Mp20 Muscle-specific protein 20, Drosophila melanogaster

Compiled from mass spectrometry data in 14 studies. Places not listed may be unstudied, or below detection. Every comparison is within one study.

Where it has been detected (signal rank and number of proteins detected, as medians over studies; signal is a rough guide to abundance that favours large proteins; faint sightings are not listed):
- larva	rank 39 of 5100 (2 studies, 17 to 61)
- prepupa	rank 68 of 6900 (1 study)
- female reproductive tract	rank 130 of 1700 (1 study)
- whole body	rank 190 of 3100 (3 studies, 180 to 300)
- testis	rank 460 of 5700 (1 study)
- midgut	rank 260 of 1400 (3 studies, 160 to 490)
- head	rank 630 of 4600 (4 studies, 83 to 900)
- male accessory gland	rank 520 of 1500 (1 study)
- flight muscle	rank 700 of 2200 (1 study)

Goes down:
- Lsp2 knockdown vs control [Drosophila melanogaster prepupae]: 1.5× (n=6)